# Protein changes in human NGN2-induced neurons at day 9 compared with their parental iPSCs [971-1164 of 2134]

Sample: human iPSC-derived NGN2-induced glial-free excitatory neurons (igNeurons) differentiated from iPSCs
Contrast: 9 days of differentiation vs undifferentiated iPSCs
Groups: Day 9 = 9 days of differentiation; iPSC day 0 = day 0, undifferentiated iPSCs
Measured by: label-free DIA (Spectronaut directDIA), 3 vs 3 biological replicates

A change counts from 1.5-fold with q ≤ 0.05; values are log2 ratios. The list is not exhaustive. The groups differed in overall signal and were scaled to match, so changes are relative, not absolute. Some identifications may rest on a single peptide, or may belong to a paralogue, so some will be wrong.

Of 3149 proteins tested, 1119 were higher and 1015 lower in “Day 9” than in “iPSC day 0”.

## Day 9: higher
Dihydropyrimidinase-related protein 3 (DPYSL3): +1.9, 3/3 agree, q=6e-06; Glutathione S-transferase omega-1 (GSTO1): +1.8, 3/3 agree, q=2e-05; Leucine-rich repeat-containing protein 57 (LRRC57): +1.8, 3/3 agree, q=0.0002; Kinesin-associated protein 3 (KIFAP3): +1.8, 3/3 agree, q=0.0008; FYVE, RhoGEF and PH domain-containing protein 4 (FGD4): +1.8, 3/3 agree, q=7e-05; Electron transfer flavoprotein subunit alpha, mitochondrial (ETFA): +1.8, 3/3 agree, q=2e-05; Protein TMED8 (TMED8): +1.8, 3/3 agree, q=0.0001; CD59 glycoprotein (CD59): +1.8, 3/3 agree, q=0.0002; Transmembrane protein 132A (TMEM132A): +1.8, 3/3 agree, q=0.0002; Vang-like protein 2 (VANGL2): +1.8, 3/3 agree, q=0.0008; Heme-binding protein 2 (HEBP2): +1.8, 3/3 agree, q=6e-05; Mitochondrial Rho GTPase 2 (RHOT2): +1.8, 3/3 agree, q=5e-05; Synaptic vesicle membrane protein VAT-1 homolog-like (VAT1L): +1.8, 3/3 agree, q=2e-05; IQ motif and SEC7 domain-containing protein 1 (IQSEC1): +1.8, 3/3 agree, q=0.0004; Protein piccolo (PCLO): +1.8, 3/3 agree, q=0.003; Arf-GAP with GTPase, ANK repeat and PH domain-containing protein 1 (AGAP1): +1.8, 3/3 agree, q=0.03; Superoxide dismutase [Mn], mitochondrial (SOD2): +1.8, 3/3 agree, q=3e-05; Myelin protein zero-like protein 1 (MPZL1): +1.8, 3/3 agree, q=0.001; ATP synthase peripheral stalk subunit b, mitochondrial (ATP5PB): +1.8, 3/3 agree, q=0.0002; Saccharopine dehydrogenase-like oxidoreductase (SCCPDH): +1.8, 3/3 agree, q=1e-05; Cytosolic purine 5'-nucleotidase (NT5C2): +1.8, 3/3 agree, q=1e-05; Peroxiredoxin-5, mitochondrial (PRDX5): +1.8, 3/3 agree, q=1e-05; Disks large homolog 3 (DLG3): +1.8, 3/3 agree, q=0.0006; Adenylosuccinate synthetase isozyme 1 (ADSS1): +1.8, 3/3 agree, q=0.003.
Patatin-like phospholipase domain-containing protein 4 (PNPLA4): +1.8, 3/3 agree, q=0.0002; Myotrophin (MTPN): +1.8, 3/3 agree, q=0.0002; Cell surface glycoprotein MUC18 (MCAM): +1.8, 3/3 agree, q=0.001; Actin-related protein 2/3 complex subunit 1A (ARPC1A): +1.8, 3/3 agree, q=6e-06; 5'-3' exonuclease PLD3 (PLD3): +1.8, 3/3 agree, q=3e-06; Adapter SH3BGRL (SH3BGRL): +1.8, 3/3 agree, q=7e-05; Myristoylated alanine-rich C-kinase substrate (MARCKS): +1.8, 3/3 agree, q=0.0001; Tyrosine-protein kinase ABL2 (ABL2): +1.8, 3/3 agree, q=0.0003; Catenin alpha-2 (CTNNA2): +1.8, 3/3 agree, q=0.0001; Argininosuccinate synthase (ASS1): +1.8, 3/3 agree, q=0.0007; G-protein coupled receptor-associated sorting protein 2 (GPRASP2): +1.8, 3/3 agree, q=0.0006; Limbic system-associated membrane protein (LSAMP): +1.8, 3/3 agree, q=0.0004; Gamma-aminobutyric acid receptor-associated protein-like 2 (GABARAPL2): +1.8, 3/3 agree, q=6e-06; Dynactin subunit 4 (DCTN4): +1.8, 3/3 agree, q=9e-06; AP-3 complex subunit beta-2 (AP3B2): +1.7, 3/3 agree, q=0.002; Tubulin alpha-1C chain (TUBA1C): +1.7, 3/3 agree, q=3e-05; Propionyl-CoA carboxylase alpha chain, mitochondrial (PCCA): +1.7, 3/3 agree, q=2e-05; Syntenin-1 (SDCBP): +1.7, 3/3 agree, q=6e-06; TATA-binding protein-associated factor 2N (TAF15): +1.7, 3/3 agree, q=0.0005; Mitochondrial adenyl nucleotide antiporter SLC25A24 (SLC25A24): +1.7, 3/3 agree, q=1e-05; Tubulin-folding cofactor B (TBCB): +1.7, 3/3 agree, q=7e-06; Actin-related protein 2/3 complex subunit 5 (ARPC5): +1.7, 3/3 agree, q=3e-05; Myc box-dependent-interacting protein 1 (BIN1): +1.7, 3/3 agree, q=9e-05; Thioredoxin-related transmembrane protein 4 (TMX4): +1.7, 3/3 agree, q=0.0003.
von Willebrand factor A domain-containing protein 5A (VWA5A): +1.7, 3/3 agree, q=4e-05; Ubiquitin carboxyl-terminal hydrolase isozyme L1 (UCHL1): +1.7, 3/3 agree, q=8e-06; Target of Myb1 membrane trafficking protein (TOM1): +1.7, 3/3 agree, q=0.0001; Protein 4.1 (EPB41): +1.7, 3/3 agree, q=3e-05; Serine/threonine-protein kinase SMG1 (SMG1): +1.7, 3/3 agree, q=4e-05; V-type proton ATPase subunit B, kidney isoform (ATP6V1B1): +1.7, 3/3 agree, q=0.002; Tetratricopeptide repeat protein 5 (TTC5): +1.7, 3/3 agree, q=0.002; Arylsulfatase B (ARSB): +1.7, 3/3 agree, q=6e-05; Dematin (DMTN): +1.7, 3/3 agree, q=9e-06; Outer mitochondrial transmembrane helix translocase (ATAD1): +1.7, 3/3 agree, q=7e-05; AP-3 complex subunit sigma-1 (AP3S1): +1.7, 3/3 agree, q=2e-05; Type 1 phosphatidylinositol 4,5-bisphosphate 4-phosphatase (PIP4P1): +1.7, 3/3 agree, q=9e-05; Nestin (NES): +1.7, 3/3 agree, q=1e-05; Phosphomannomutase 1 (PMM1): +1.7, 3/3 agree, q=0.0003; Kinase D-interacting substrate of 220 kDa (KIDINS220): +1.7, 3/3 agree, q=0.0004; Serine/threonine-protein kinase PAK 2 (PAK2): +1.7, 3/3 agree, q=7e-06; Ras-related protein Rab-1A (RAB1A): +1.6, 3/3 agree, q=0.0002; Glutathione S-transferase LANCL1 (LANCL1): +1.6, 3/3 agree, q=7e-05; Ras-related protein Rab-2A (RAB2A): +1.6, 3/3 agree, q=4e-05; Beta-actin-like protein 2 (ACTBL2): +1.6, 3/3 agree, q=1e-05; Ras-related protein Rab-3D (RAB3D): +1.6, 3/3 agree, q=0.0002; NAD kinase 2, mitochondrial (NADK2): +1.6, 3/3 agree, q=0.0006; Neurobeachin (NBEA): +1.6, 3/3 agree, q=0.0004; Aconitate hydratase, mitochondrial (ACO2): +1.6, 3/3 agree, q=8e-06.
CD276 antigen (CD276): +1.6, 3/3 agree, q=8e-05; MTOR-associated protein MEAK7 (MEAK7): +1.6, 3/3 agree, q=7e-05; Cold-inducible RNA-binding protein (CIRBP): +1.6, 3/3 agree, q=1e-05; Gamma-soluble NSF attachment protein (NAPG): +1.6, 3/3 agree, q=5e-05; Alpha-soluble NSF attachment protein (NAPA): +1.6, 3/3 agree, q=0.0004; CLIP-associating protein 1 (CLASP1): +1.6, 3/3 agree, q=2e-05; ADP-ribosylation factor-like protein 8A (ARL8A): +1.6, 3/3 agree, q=0.007; 14-3-3 protein zeta/delta (YWHAZ): +1.6, 3/3 agree, q=0.0002; CDGSH iron-sulfur domain-containing protein 1 (CISD1): +1.6, 3/3 agree, q=0.0008; Dynamin-1 (DNM1): +1.6, 3/3 agree, q=0.0005; Mitochondrial glutamate carrier 1 (SLC25A22): +1.6, 3/3 agree, q=2e-05; Serine/threonine-protein kinase PAK 3 (PAK3): +1.6, 3/3 agree, q=0.02; Rho GTPase-activating protein 35 (ARHGAP35): +1.6, 3/3 agree, q=6e-05; Endophilin-B2 (SH3GLB2): +1.6, 3/3 agree, q=3e-05; Calmodulin-regulated spectrin-associated protein 1 (CAMSAP1): +1.6, 3/3 agree, q=0.0003; Semaphorin-4C (SEMA4C): +1.6, 3/3 agree, q=9e-05; Myosin-10 (MYH10): +1.6, 3/3 agree, q=7e-06; Parathymosin (PTMS): +1.6, 3/3 agree, q=0.0002; Rho guanine nucleotide exchange factor 12 (ARHGEF12): +1.6, 3/3 agree, q=0.0004; Gamma-glutamyl hydrolase (GGH): +1.6, 3/3 agree, q=0.0002; Gamma-aminobutyric acid receptor subunit alpha-3 (GABRA3): +1.6, 3/3 agree, q=0.0008; Prenylcysteine oxidase 1 (PCYOX1): +1.6, 3/3 agree, q=5e-05; ADP/ATP translocase 1 (SLC25A4): +1.6, 3/3 agree, q=1e-05; Transmembrane protein 65 (TMEM65): +1.6, 3/3 agree, q=0.003.
Very-long-chain 3-oxoacyl-CoA reductase (HSD17B12): +1.6, 3/3 agree, q=0.001.

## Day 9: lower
Nuclear pore complex protein Nup153 (NUP153): -1.5, 3/3 agree, q=0.0001; rRNA methyltransferase 3, mitochondrial (MRM3): -1.5, 3/3 agree, q=0.0001; Small ribosomal subunit protein eS12 (RPS12): -1.5, 3/3 agree, q=8e-06; GTP-binding protein REM 2 (REM2): -1.5, 3/3 agree, q=0.0002; Probable ATP-dependent RNA helicase DDX27 (DDX27): -1.5, 3/3 agree, q=9e-05; Large ribosomal subunit protein eL43 (RPL37A): -1.5, 3/3 agree, q=0.0004; Cleavage and polyadenylation specificity factor subunit 3 (CPSF3): -1.5, 3/3 agree, q=4e-05; Small ribosomal subunit protein eS7 (RPS7): -1.5, 3/3 agree, q=2e-05; Serine/threonine-protein kinase VRK1 (VRK1): -1.5, 3/3 agree, q=0.0002.
Bifunctional polynucleotide phosphatase/kinase (PNKP): -1.5, 3/3 agree, q=0.003; Deoxyribonuclease TATDN1 (TATDN1): -1.5, 3/3 agree, q=5e-05; m7GpppX diphosphatase (DCPS): -1.5, 3/3 agree, q=8e-05; Wings apart-like protein homolog (WAPL): -1.5, 3/3 agree, q=9e-05; Proteasome activator complex subunit 3 (PSME3): -1.5, 3/3 agree, q=3e-05; Stomatin (STOM): -1.5, 3/3 agree, q=0.0003; Transcription intermediary factor 1-alpha (TRIM24): -1.5, 3/3 agree, q=4e-05; Transcriptional regulator QRICH1 (QRICH1): -1.5, 3/3 agree, q=0.001; Small ribosomal subunit protein uS2 (RPSA): -1.5, 3/3 agree, q=9e-06.
CD2 antigen cytoplasmic tail-binding protein 2 (CD2BP2): -1.5, 3/3 agree, q=1e-05; E3 SUMO-protein ligase RanBP2 (RANBP2): -1.5, 3/3 agree, q=3e-05; eEF1A lysine and N-terminal methyltransferase (METTL13): -1.5, 3/3 agree, q=0.0002; Putative RNA-binding protein Luc7-like 1 (LUC7L): -1.5, 3/3 agree, q=0.0005; Exosome complex component RRP43 (EXOSC8): -1.5, 3/3 agree, q=0.0001; Adenine phosphoribosyltransferase (APRT): -1.5, 3/3 agree, q=0.0001; Inosine-5'-monophosphate dehydrogenase 2 (IMPDH2): -1.5, 3/3 agree, q=1e-05; Peptidyl-prolyl cis-trans isomerase G (PPIG): -1.5, 2/2 agree, q=0.004; N-alpha-acetyltransferase 50 (NAA50): -1.5, 3/3 agree, q=0.0001.
Small ribosomal subunit protein uS2m (MRPS2): -1.5, 3/3 agree, q=0.0001; Adenylosuccinate lyase (ADSL): -1.5, 3/3 agree, q=2e-05; Heat shock protein HSP 90-beta (HSP90AB1): -1.5, 3/3 agree, q=0.0002; Eukaryotic translation initiation factor 3 subunit B (EIF3B): -1.5, 3/3 agree, q=2e-05; Methionine aminopeptidase 1 (METAP1): -1.5, 3/3 agree, q=8e-05; Pumilio homolog 3 (PUM3): -1.5, 3/3 agree, q=0.006; H/ACA ribonucleoprotein complex subunit DKC1 (DKC1): -1.5, 3/3 agree, q=0.001; Ataxin-2-like protein (ATXN2L): -1.5, 3/3 agree, q=3e-05; Bifunctional phosphoribosylaminoimidazole carboxylase/phosphoribosylaminoimidazole succinocarboxamide synthetase (PAICS): -1.5, 3/3 agree, q=6e-06.
Epithelial cell adhesion molecule (EPCAM): -1.5, 3/3 agree, q=0.0001; Sterol carrier protein 2 (SCP2): -1.5, 3/3 agree, q=0.007; BH3-interacting domain death agonist (BID): -1.5, 3/3 agree, q=0.0008; Armadillo repeat-containing protein 6 (ARMC6): -1.5, 3/3 agree, q=4e-05; Small ribosomal subunit protein eS10 (RPS10): -1.5, 3/3 agree, q=0.0002; Cleavage and polyadenylation specificity factor subunit 2 (CPSF2): -1.5, 3/3 agree, q=4e-05; Eukaryotic translation initiation factor 2 subunit 3 (EIF2S3): -1.5, 3/3 agree, q=1e-05; Large ribosomal subunit protein uL30 (RPL7): -1.5, 3/3 agree, q=1e-05; Anaphase-promoting complex subunit 5 (ANAPC5): -1.5, 3/3 agree, q=0.001.
Large ribosomal subunit protein eL19 (RPL19): -1.5, 3/3 agree, q=5e-05; Cartilage-associated protein (CRTAP): -1.5, 3/3 agree, q=0.0008; Sphingomyelin phosphodiesterase 4 (SMPD4): -1.5, 3/3 agree, q=0.0001; Carboxymethylenebutenolidase homolog (CMBL): -1.5, 3/3 agree, q=0.004; Threonylcarbamoyladenosine tRNA methylthiotransferase (CDKAL1): -1.5, 3/3 agree, q=0.001; Large ribosomal subunit protein uL13 (RPL13A): -1.5, 3/3 agree, q=0.0001; Importin-11 (IPO11): -1.5, 3/3 agree, q=0.0007; Epiplakin (EPPK1): -1.5, 3/3 agree, q=0.03; Jupiter microtubule associated homolog 2 (JPT2): -1.5, 3/3 agree, q=0.006.
Small ribosomal subunit protein uS9 (RPS16): -1.5, 3/3 agree, q=0.0008; Mortality factor 4-like protein 1 (MORF4L1): -1.5, 3/3 agree, q=0.02; Integrator complex subunit 3 (INTS3): -1.4, 3/3 agree, q=0.0002; Protein diaphanous homolog 1 (DIAPH1): -1.4, 3/3 agree, q=3e-05; Large ribosomal subunit protein uL11 (RPL12): -1.4, 3/3 agree, q=2e-05; Signal recognition particle subunit SRP54 (SRP54): -1.4, 3/3 agree, q=1e-05; Testis-expressed protein 10 (TEX10): -1.4, 3/3 agree, q=0.0001; Nitric oxide synthase-interacting protein (NOSIP): -1.4, 3/3 agree, q=3e-05; THO complex subunit 6 (THOC6): -1.4, 3/3 agree, q=5e-05.
Nucleoporin NUP188 (NUP188): -1.4, 3/3 agree, q=6e-05; Ribosomal biogenesis protein LAS1L (LAS1L): -1.4, 3/3 agree, q=0.0006; Exosome complex component RRP40 (EXOSC3): -1.4, 2/2 agree, q=0.008; Acidic leucine-rich nuclear phosphoprotein 32 family member E (ANP32E): -1.4, 3/3 agree, q=0.003; DNA-binding protein REPIN1 (REPIN1): -1.4, 2/2 agree, q=0.02; Metastasis-associated protein MTA3 (MTA3): -1.4, 3/3 agree, q=0.0001; Large ribosomal subunit protein uL29 (RPL35): -1.4, 3/3 agree, q=0.0006; Eukaryotic translation initiation factor 4B (EIF4B): -1.4, 3/3 agree, q=4e-05; Large ribosomal subunit protein eL27 (RPL27): -1.4, 3/3 agree, q=9e-05.
Putative heat shock protein HSP 90-beta 4 (HSP90AB4P): -1.4, 3/3 agree, q=0.001; Ferritin light chain (FTL): -1.4, 3/3 agree, q=0.0009; Small ribosomal subunit protein uS13 (RPS18): -1.4, 3/3 agree, q=6e-06; Membrane-bound acylglycerophosphatidylinositol O-acyltransferase MBOAT7 (MBOAT7): -1.4, 3/3 agree, q=9e-05; Serine--tRNA ligase, mitochondrial (SARS2): -1.4, 3/3 agree, q=0.0004; Protein MIX23 (MIX23): -1.4, 3/3 agree, q=3e-05; Small ribosomal subunit protein eS28 (RPS28): -1.4, 3/3 agree, q=0.003; Eukaryotic translation initiation factor 3 subunit M (EIF3M): -1.4, 3/3 agree, q=0.0003; Phosphoribosylformylglycinamidine synthase (PFAS): -1.4, 3/3 agree, q=2e-05.
Glypican-4 (GPC4): -1.4, 3/3 agree, q=0.001; Putative elongation factor 1-alpha-like 3 (EEF1A1P5): -1.4, 3/3 agree, q=0.0002; Cytosol aminopeptidase (LAP3): -1.4, 3/3 agree, q=2e-05; Integral membrane protein 2C (ITM2C): -1.4, 3/3 agree, q=0.0006; Ubiquitin carboxyl-terminal hydrolase 10 (USP10): -1.4, 3/3 agree, q=2e-05; Transcription elongation factor A protein-like 4 (TCEAL4): -1.4, 2/2 agree, q=0.007; TBC1 domain family member 15 (TBC1D15): -1.4, 3/3 agree, q=6e-05; Phosphoinositide 3-kinase regulatory subunit 4 (PIK3R4): -1.4, 3/3 agree, q=0.01; Legumain (LGMN): -1.4, 3/3 agree, q=0.0002.
Small ribosomal subunit protein eS4, X isoform (RPS4X): -1.4, 3/3 agree, q=2e-05; Cancer-related nucleoside-triphosphatase (NTPCR): -1.4, 3/3 agree, q=2e-05; Amidophosphoribosyltransferase (PPAT): -1.4, 3/3 agree, q=1e-05; Bifunctional glutamate/proline--tRNA ligase (EPRS1): -1.4, 3/3 agree, q=1e-05; ATP-dependent RNA helicase DDX39A (DDX39A): -1.4, 3/3 agree, q=0.0001; Exosome complex exonuclease RRP44 (DIS3): -1.4, 3/3 agree, q=1e-05; Phosducin-like protein 3 (PDCL3): -1.4, 3/3 agree, q=0.0002.